Hoxc12 – Homeobox protein Hox-C12, Mus musculus

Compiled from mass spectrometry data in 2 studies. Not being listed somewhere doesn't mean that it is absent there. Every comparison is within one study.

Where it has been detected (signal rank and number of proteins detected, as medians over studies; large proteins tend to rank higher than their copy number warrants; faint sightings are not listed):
- posterior presomitic mesoderm [rank 4100 of 7400 (1 study)]
- fibroblasts [rank 4500 of 7900 (1 study)]
- anterior presomitic mesoderm [rank 4500 of 7500 (1 study)]
- somites [rank 4500 of 7500 (1 study)]